**Caenorhabditis elegans C16C10.2 – Probable U3 small nucleolar RNA-associated protein 11**

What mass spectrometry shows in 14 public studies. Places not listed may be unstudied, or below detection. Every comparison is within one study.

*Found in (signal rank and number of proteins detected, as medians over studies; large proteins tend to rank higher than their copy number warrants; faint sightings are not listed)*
L4 larva; rank 1700 of 6000 (1 study)
gonad; rank 1300 of 2500 (1 study)
young adult; rank 2100 of 5400 (1 study)
whole animal; rank 2400 of 5000 (3 studies, 1500 to 3300)
whole organism; rank 2400 of 5100 (3 studies, 1200 to 2700)
whole body; rank 3100 of 5200 (4 studies, 2600 to 3500)

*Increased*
ncl-1 RNAi vs control RNAi at adult day 6 — whole adult Caenorhabditis elegans worms fed E. coli HT115 — 1.9-fold (n=5)
ncl-1 RNAi vs control RNAi at adult day 12 — whole adult Caenorhabditis elegans worms fed E. coli HT115 — 2.3-fold (n=5)

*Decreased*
day 6 vs day 0, wild type — insoluble protein aggregates from Caenorhabditis elegans — quantified only in wt D0 (n=3)
day 15 vs day 1 of adulthood, wild type — whole adult C. elegans worms — 1.6-fold (n=4)
adult day 12 vs adult day 2, both control RNAi — whole adult Caenorhabditis elegans worms fed E. coli HT115 — 2.7-fold (n=5)

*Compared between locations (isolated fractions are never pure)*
gonad vs intestine, tissue pooled from five worms — Caenorhabditis elegans — 6.2-fold higher (n=4)